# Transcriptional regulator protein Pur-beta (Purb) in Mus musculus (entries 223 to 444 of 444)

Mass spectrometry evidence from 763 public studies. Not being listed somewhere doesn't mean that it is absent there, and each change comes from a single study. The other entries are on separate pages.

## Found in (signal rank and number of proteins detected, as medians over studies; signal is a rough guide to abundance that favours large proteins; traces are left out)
activated B cells | #2100 of 7800 (2 studies, 1000 to 3200)
left ventricle | #1700 of 4900 (4 studies, 1400 to 2100)
cochlea | #930 of 1500 (1 study)
Hoxb8-derived macrophages | #1700 of 5100 (2 studies, 1600 to 1900)
RAW264.7 cells (Mus musculus with Streptococcus suis) | #1300 of 2800 (1 study)
lineage-negative bone marrow cells | #1600 of 4000 (1 study)
flexor digitorum brevis muscle | #1000 of 1700 (1 study)
large intestine | #2100 of 7300 (1 study)
ventral mesencephalon | #950 of 1500 (1 study)
preCFU-E bone marrow progenitors | #1700 of 4400 (1 study)
medial prefrontal cortex | #1200 of 2400 (1 study)
liver | #1800 of 5100 (75 studies, middle half 1500 to 2200)
cortical neurons (Mus musculus with West Nile virus) | #1800 of 4800 (1 study)
right ventricle | #1800 of 4900 (3 studies, 1500 to 2100)
bone marrow pro/pre-B cells | #1600 of 4200 (1 study)
neural stem cells | #1500 of 3700 (4 studies, 820 to 3100)
E0771 cells | #2000 of 6000 (1 study)
lung tumor-derived cells | #1100 of 1800 (1 study)
Ba/F3 cells | #1800 of 4900 (3 studies, 1700 to 2600)
preosteoclasts | #1900 of 5600 (1 study)
embryo head | #2200 of 7400 (1 study)
lymph node fibroblastic reticular cells | #1400 of 2800 (1 study)
head | #2000 of 5800 (1 study)
monocytic MDSCs | #1200 of 1900 (1 study)
bone marrow-derived dendritic cells | #1500 of 2900 (2 studies)
MPC3 cells | #1400 of 2500 (1 study)
bone marrow-derived dendritic cells (Mus musculus with Murine coronavirus) | #1400 of 2600 (1 study)
bone marrow monocytes | #1800 of 4100 (1 study)
reprogrammed hepatocytes | #1700 of 3800 (1 study)
pre-B cells | #1500 of 3000 (2 studies, 1100 to 1900)
T-cell blasts | #1800 of 4100 (1 study)
small intestine | #2100 of 6000 (2 studies, 1900 to 2400)
Hepa 1-6 cells | #2200 of 6100 (2 studies, 1500 to 2800)
AML12 cells | #1800 of 4100 (3 studies, 880 to 2200)
soleus muscle | #1900 of 4500 (6 studies, 1100 to 2600)
quadriceps muscle | #1800 of 4200 (2 studies, 1300 to 2300)
forearm bone | #2300 of 6400 (1 study)
triceps brachii muscle | #1300 of 2000 (1 study)
heart infarct border zone | #1500 of 2900 (1 study)
femur | #2300 of 6200 (1 study)
lung adenocarcinoma cells | #2100 of 5500 (1 study)
CT26 cells | #1300 of 2100 (1 study)
nucleus pulposus | #1900 of 4300 (1 study)
kidney (Mus musculus with Mouse kidney parvovirus) | #1300 of 2100 (1 study)
Hoxb8-FL cells | #1500 of 2600 (1 study)
pelvis | #2300 of 6100 (1 study)
gonadal adipose tissue | #2300 of 6400 (1 study)
colon epithelial cells | #2000 of 4700 (5 studies, 1300 to 2900)
superior mesenteric artery | #1500 of 2400 (1 study)
Neuro-2a cells | #2500 of 6900 (3 studies, 1900 to 3600)
blood myeloid cells | #2400 of 6000 (1 study)
synovial fluid | #1400 of 2000 (1 study)
peritoneal mast cells | #2100 of 4700 (1 study)
renal proximal tubule cells | #1400 of 2000 (1 study)
cerebrospinal fluid | #1700 of 2800 (1 study)
testis | #2300 of 5500 (8 studies, middle half 1700 to 2700)
Th17 cells | #2100 of 4600 (2 studies, 1200 to 3100)
dentate gyrus | #1900 of 3800 (2 studies, 960 to 2900)
Pfa1 embryonic fibroblasts | #1700 of 2800 (1 study)
CLU177 cells | #2100 of 4100 (1 study)
mixed forebrain culture | #1900 of 3300 (1 study)
lymph node T cells | #2700 of 7000 (1 study)
osteoclasts | #1900 of 3400 (1 study)
gastrocnemius muscle | #2100 of 4100 (3 studies, 64 to 2400)
NSC-34 cells | #2600 of 6300 (1 study)
sperm | #2200 of 4600 (2 studies)
rectus femoris muscle | #1800 of 2700 (1 study)
hepatoma cells | #3200 of 8600 (1 study)
round spermatids | #2700 of 6100 (2 studies, 2500 to 2900)
embryo | #2600 of 5700 (1 study)
calvaria | #2300 of 4600 (1 study)
spermatocytes | #2900 of 7000 (1 study)
diaphragm | #2800 of 6100 (1 study)
spermatogonia | #3100 of 7300 (1 study)
neuroblastoma tumor | #3300 of 8200 (2 studies, 2900 to 3700)
pancreatic ductal adenocarcinoma xenograft (Homo sapiens with Mus musculus) | #1900 of 2800 (1 study)
3T3-L1 adipocytes | #2000 of 3000 (1 study)
ML-1 cells | #3100 of 7000 (1 study)
B16 cells | #2800 of 5600 (1 study)
primary hepatocytes | #2600 of 4900 (2 studies, 2100 to 3200)
blastocyst | #2500 of 4400 (3 studies, 1500 to 2800)
morula | #2500 of 4300 (2 studies, 1500 to 3500)
activated CD4+ T cells | #2600 of 4800 (1 study)
hippocampal graft (Homo sapiens with Mus musculus) | #3400 of 7600 (1 study)
blood progenitor cells | #3600 of 8300 (1 study)
neocortex | #2800 of 5100 (1 study)
N9 microglia | #3200 of 6300 (1 study)
embryonic stem cells | #2900 of 5000 (17 studies, middle half 2600 to 3100)
mammary xenograft tumor (Homo sapiens with Mus musculus) | #3800 of 8100 (1 study)
LLC cells | #3100 of 5500 (1 study)
embryonic cerebral cortex | #3600 of 6200 (2 studies, 2800 to 4400)
gastruloids | #3200 of 5000 (1 study)
pluripotent stem cells | #4000 of 7000 (1 study)
mini-oocytes | #4200 of 6000 (1 study)

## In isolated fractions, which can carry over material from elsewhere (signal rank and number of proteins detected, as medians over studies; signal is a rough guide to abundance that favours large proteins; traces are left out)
inferior colliculus, synaptosome-enriched P2 fraction | #130 of 4700 (1 study)
retina photoreceptor segments, photoreceptor segments | #220 of 3000 (1 study)
iKras PDAC cells, RNA-bound proteins (OOPS interface) | #200 of 2200 (1 study)
hippocampus, cytosol | #400 of 7800 (1 study)
cerebral cortex, cytosol | #420 of 8200 (1 study)
cortical neuron soma, soma | #370 of 5800 (1 study)
retina, membranes | #330 of 4200 (1 study)
retina outer nuclear layer, outer nuclear layer | #310 of 3200 (1 study)
forebrain excitatory neurons, nucleus | #270 of 2100 (1 study)
cortical cultures, culture medium (Mus musculus with Human alphaherpesvirus 1) | #350 of 2600 (1 study)
striatum, synaptosomes | #610 of 7800 (1 study)
cortical cultures, culture medium | #360 of 2500 (1 study)
heart left ventricle, soluble fraction | #570 of 5500 (1 study)
macrophages, ribosomes | #300 of 1400 (1 study)
cancer-associated fibroblasts, culture medium | #480 of 3400 (1 study)
frontal cortex, synaptosomes | #500 of 3000 (1 study)
liver, extracellular matrix | #500 of 2800 (1 study)
bone marrow-derived dendritic cells, phagosomes | #470 of 2300 (1 study)
gonadal white adipocytes, culture medium | #840 of 6900 (1 study)
kidney, nuclear extract | #860 of 7200 (1 study)
bone marrow neutrophils, neutrophil extracellular traps | #700 of 4600 (1 study)
MC3T3-E1 cells, matrix vesicles | #430 of 1600 (1 study)
brain, nucleus | #590 of 3100 (1 study)
cortical neurons, membranes | #470 of 1900 (1 study)
lung, nuclear extract | #930 of 7400 (1 study)
brain microvessels, microvascular fragments | #1000 of 9100 (1 study)
GT1-7 cells, light organelle pellet | #660 of 3500 (1 study)
small intestinal epithelial cells, cytosol | #860 of 4900 (1 study)
cerebral cortex, synaptosomes | #980 of 6400 (2 studies, 970 to 990)
hippocampus, synaptosomes | #880 of 4900 (4 studies, 860 to 1000)
brain, extracellular vesicles | #610 of 2300 (2 studies, 100 to 1100)
bone marrow neutrophils, neutrophil extracellular traps (Mus musculus with SFTS virus) | #820 of 4200 (1 study)
liver, post-nuclear supernatant | #800 of 3800 (1 study)
liver, nuclear extract | #1100 of 6500 (1 study)
C2C12 cells, nucleus | #1100 of 5800 (1 study)
J774 macrophages, light membranes | #810 of 3100 (1 study)
GT1-7 cells, mitochondria | #860 of 3400 (1 study)
astrocytes, culture medium | #920 of 3400 (1 study)
mesothelial cells, cytosol | #1100 of 4200 (1 study)
cerebellum, synaptic membranes | #900 of 3000 (1 study)
cortical neuron neurites, neurites | #1100 of 4500 (1 study)
spinal cord, insoluble fraction | #1100 of 3800 (1 study)
brain, membranes | #1100 of 4200 (2 studies, 1100 to 1200)
embryonic fibroblasts, membranes | #1100 of 3700 (1 study)
C2C12 cells, cytoplasm | #1500 of 6900 (1 study)
bone marrow, cytoplasm | #1700 of 7300 (1 study)
embryonic stem cells, nucleus | #1800 of 6700 (1 study)
small intestinal epithelial cells, membranes | #1800 of 6400 (1 study)
bone marrow, membranes | #2200 of 8500 (1 study)

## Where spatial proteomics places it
40s ribosomal subunit (UniProt gives nucleus) | E14TG2a cells
40S ribosome (UniProt gives nucleus) | E14TG2a cells

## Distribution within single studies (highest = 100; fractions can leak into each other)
spleen 100, thymus 79, lung 38
blastocyst 100, morula 53, 8-cell embryo 43, 4-cell embryo 35, down to MII oocytes 24
microglia 100, cultured microglia 28, BV-2 cells 24
brain 100, kidney 42, liver 36
brain 100, small intestine 68, large intestine 64, bone marrow 64, down to skeletal muscle 22
dorsal spinal cord 100, dorsal root ganglion 75, paw skin 39, sciatic nerve 31
cone photoreceptors 100, retina 66, rod photoreceptors 47
fractions of 4T1 cells: 2800 g pellet 100, large extracellular vesicles 73, blebbisomes 47, small extracellular vesicles 36, down to motile vesicles 21

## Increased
blastocyst vs full-grown oocyte — blastocysts from C57BL/6J female x PWK/PhJ male mice, cultured in vitro from 8-cell embryos vs full-grown oocytes of C57BL/6J female mice — quantified only in Blastocyst (n=2)
4 weeks vs 1 week of age — brain of C57BL/6J mice — 2.1-fold (n=9)
96 h vs 0 h — mouse embryonic stem cell-derived gastruloids — 1.8-fold (n=3)
120 h vs 0 h — mouse embryonic stem cell-derived gastruloids — 1.7-fold (n=3)
heterozygous Chchd10 mutant knock-in vs wild type — heart tissue of mice — 1.4-fold (n=4)
day 4 neutrophils vs day 0 progenitors, control cells — neutrophils differentiated from mouse Hoxb8 cells for 4 days vs mouse Hoxb8 cell-derived progenitors, before differentiation — 1.5-fold (n=3)
unilateral ureteral obstruction vs sham operation — kidney of adult mice — 1.7-fold (n=5)
postnatal day 30 vs postnatal day 1, wild type — whole lenses of postnatal day 30 C57BL/6J mice vs whole lenses of postnatal day 1 C57BL/6J mice — 1.4-fold (n=3)
DEN-induced tumor vs nontumor tissue of DEN-treated mice — mitochondria isolated from liver of adult C3H/HeJ mice — 1.7-fold (n=9)
IgE and IL-4 vs untreated — cultured primary mouse mast cells — 1.7-fold (n=4)
Ndufs4 knockout vs non-targeting control — allograft tumors of mouse melanoma cells grown in C57BL/6 mice — 1.4-fold (n=4)
monocytic MDSC vs TAM — purified monocytic myeloid-derived suppressor cells differentiated ex vivo from bone marrow of C57BL/6 mice vs ex vivo differentiated bone marrow-derived myeloid cells of C57BL/6 mice cultured in B16F0-MCSF conditioned medium — 3-fold (n=3)
E17 vs E15.5 — polysome fraction from neocortex of CD-1 mice — 1.6-fold (n=3)
valinomycin vs vehicle — mouse NIH-3T3 fibroblasts — 2.2-fold (n=3)
24 h 2D culture of primary hepatocytes vs whole liver — primary hepatocytes isolated from liver of adult male C57BL/6NTac mice and 2D-cultured vs liver of adult male C57BL/6NTac mice — 1.9-fold (n=8)
ERK inhibitor (24 h) vs DMSO — primary myoblasts isolated from mouse gastrocnemius muscle and expanded in culture — 1.6-fold (n=3)
round spermatids vs late diplotene spermatocytes — sorted male germ cells from mouse testis — 1.9-fold (n=3)
old vs young — back skin of mice — 1.5-fold (n=4)

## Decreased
anti-IgM + anti-CD40 (40 h) vs naive — B cells purified from lymph nodes of adult C57BL/6 mice — 1.6-fold (n=3)
3 months vs 1 month old, wild type — crude synaptic vesicle fraction from brains of mice — 2.9-fold (n=3)
wild-type C. rodentium-attached cells (6 dpi) vs uninfected — EpCAM+ colonic epithelial cells sorted from distal colon of C57BL/6 mice — 3.1-fold (n=3)
CRM12 C. rodentium-attached cells (6 dpi) vs uninfected — EpCAM+ colonic epithelial cells sorted from distal colon of C57BL/6 mice — 3.1-fold (n=3)
Clpp knockout plus Lonp1 knockdown vs control — immortalized mouse embryonic fibroblasts — 1.6-fold (n=3)
Lonp1 siRNA knockdown vs non-targeting siRNA, both in Clpp knockout cells — immortalized mouse embryonic fibroblasts — 1.6-fold (n=3)
wild-type Citrobacter rodentium infection vs uninfected — intestinal epithelial cells isolated from the colon of mice — 1.8-fold (n=2)
day 21 vs day 7 of osteogenic differentiation — matrix vesicles isolated from extracellular matrix of MC3T3-E1 mouse osteoblast cultures — 1.7-fold (n=3)
LPS vs untreated, in ROSA control knockout cells — RAW264.7-Dox-Cas9 mouse macrophage cells with Cas9 induced by doxycycline — 2-fold (n=3)
14-week-old vs 4-week-old females — sciatic nerve of C57BL/6J mice — 1.5-fold (n=3)
zygotene vs leptotene spermatocytes — sorted male germ cells from mouse testis — 2.4-fold (n=3)
activated (CD11a-positive) vs control (CD11a-negative) CD4+ T cells, in P2rx7 knockout mice — flow-sorted splenic CD4+ T cells from Plasmodium chabaudi-infected mice at day 6 of infection — 1.6-fold (n=3)

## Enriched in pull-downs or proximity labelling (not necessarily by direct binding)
anti-RBM5 rabbit antibody pull-down vs no-antibody control, wild type — brain tissue of wild-type and R6/2 Huntington's disease model mice, co-immunoprecipitation — quantified only in WT RBM5 rabbit Ab (n=4)
UV cross-linked vs non-cross-linked, wild type — RNA-bound peptides from brain cells of 12-week-old wild-type and R6/2 Huntington's disease model mice — 120-fold (n=5)
UV cross-linked vs non-cross-linked, R6/2 model — RNA-bound peptides from brain cells of 12-week-old wild-type and R6/2 Huntington's disease model mice — 100-fold (n=5)
Twinkle-K320E-APEX2 vs empty vector — APEX2 proximity-labelling streptavidin pull-downs from mouse C2C12 myoblasts — quantified only in K320E-APEX2 (n=3)
FUS pull-down vs control pull-down — affinity pull-downs from cultured mouse cells — 7.7-fold (n=4)
AMPK-alpha pull-down vs normal IgG pull-down, after sham injury — immunoprecipitates from lysed sciatic dorsal root ganglia of adult mice — 3-fold (n=2)
AMPK-alpha pull-down vs normal IgG pull-down, after sciatic nerve axotomy — immunoprecipitates from lysed sciatic dorsal root ganglia of adult mice — 3.1-fold (n=2)
FLAG-Eif4a2 isoform 1 pull-down vs empty FLAG vector — anti-FLAG pull-downs from Eif4a2-knockout mouse embryonic stem cells — quantified only in Eif4a2 iso1 (n=3)
HDAC6 pull-down in wild-type vs HDAC6 knockout cells, both unstressed — anti-HDAC6 pull-downs from mouse fibroblast cells — 2.6-fold (n=3)
GR ChIP vs IgG ChIP, low-fat diet — anti-GR chromatin pull-downs from liver of mice on a low-fat diet vs anti-IgG chromatin pull-downs from liver of mice on a low-fat diet — 7.2-fold (n=3)
GR ChIP vs IgG ChIP, high-fat diet — anti-GR chromatin pull-downs from liver of mice on a high-fat diet vs anti-IgG chromatin pull-downs from liver of mice on a high-fat diet — quantified only in HF GR (n=3)
UV-crosslinked vs non-crosslinked oligo-dT pull-down, normoxia — oligo-dT pull-downs of mRNA-bound proteins from mouse mIMCD-3 cells — 4.8-fold (n=4)
UV-crosslinked vs non-crosslinked oligo-dT pull-down, hypoxia — oligo-dT pull-downs of mRNA-bound proteins from mouse mIMCD-3 cells — 6.5-fold (n=3)
wild-type SFPQ pull-down vs empty vector — co-immunoprecipitations from mouse N2A cells expressing HA-tagged human SFPQ variants or empty vector — 3.8-fold (n=4)
altSFPQ pull-down vs empty vector — co-immunoprecipitations from mouse N2A cells expressing HA-tagged human SFPQ variants or empty vector — 4.8-fold (n=4)
NLS-truncated SFPQ pull-down vs empty vector — co-immunoprecipitations from mouse N2A cells expressing HA-tagged human SFPQ variants or empty vector — 3.7-fold (n=4)
wild-type SFPQ pull-down vs empty vector, both under oxidative stress — co-immunoprecipitations from mouse N2A cells expressing HA-tagged human SFPQ variants or empty vector — 3.6-fold (n=4); this study has 2 more such comparisons
Biotin-pd7SK pull-down vs scrambled Biotin-scr control — streptavidin pull-downs with biotinylated RNA oligonucleotides from lysate of mouse NSC-34 cells — 7.2-fold (n=3)
anti-α1 IP vs anti-Gria2/3 control IP — immunoprecipitates from mouse olfactory bulb extract — 2.3-fold (n=4)
B2 SINE 5' fragment RNA pull-down vs biotin-only pull-down — sciatic nerve axoplasm of mice, pulled down with biotinylated RNA — 5.7-fold (n=3)
B2 SINE 3' fragment RNA pull-down vs biotin-only pull-down — sciatic nerve axoplasm of mice, pulled down with biotinylated RNA — 4.9-fold (n=3)

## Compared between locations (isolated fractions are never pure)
MoVes vs large EVs — extracellular vesicles from mouse 4T1 breast cancer cells — 4-fold lower (n=3)
GFP-positive interneurons vs GFP-negative cells, both from sham mice — Mus musculus — 1.5-fold lower (n=6)
GFP-positive interneurons vs GFP-negative cells, both sham — Mus musculus — 1.5-fold lower (n=6)
BFP-positive vs reporter-negative cells — FACS-sorted cells from mouse embryonic stem cell-derived gastruloids — 2.2-fold lower (n=3)
heart vs skeletal muscle — Mus musculus — 1.5-fold lower (n=4)
kidney vs brain — Mus musculus — 2.4-fold lower (n=2)
liver vs brain — Mus musculus — 1.3-fold lower (n=2)
liver vs brain — Mus musculus — 2.8-fold lower (n=2)
nucleus vs cytosol — mouse neural stem cells — 2-fold lower (n=4)
outer nuclear layer vs photoreceptor segments, in control mice — Mus musculus — 1.7-fold lower (n=6)
TIS vs parental cell lysate — Mus musculus T-cell blasts — 5.6-fold lower (n=3)
TIS vs parental cell lysate — Mus musculus T-cell blasts — 3.4-fold lower (n=3)
exosomes vs parental cell lysate — Mus musculus T-cell blasts — 2.2-fold lower (n=3)

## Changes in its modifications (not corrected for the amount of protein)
S113 phosphorylation (O35295): Fgfr2 lacking exon 18 fused to Bicc1 vs full-length Fgfr2 fused to Bicc1 — mouse NMuMG mammary epithelial cells stably expressing the indicated construct — 1.7-fold lower (n=3)
S6 phosphorylation (O35295): MEK inhibitor vs DMSO — mouse Ba/F3 pro-B cells expressing JAK2 V617F — 2-fold lower (n=4)
S6 phosphorylation (O35295): long-acting glucagon analogue vs vehicle, chow diet — liver of mice — 2.1-fold lower (n=4)
T161 phosphorylation (O35295): high KCl (56 mM, 5 min) vs low KCl (5.6 mM, 5 min) — cultured hippocampal neurons from mouse embryos (DIV21) — 1.5-fold higher (n=4)
Y144 phosphotyrosine (O35295): Fgfr2 lacking exon 18 vs full-length Fgfr2 — mouse NMuMG mammary epithelial cells stably expressing the indicated construct — 2-fold lower (n=3)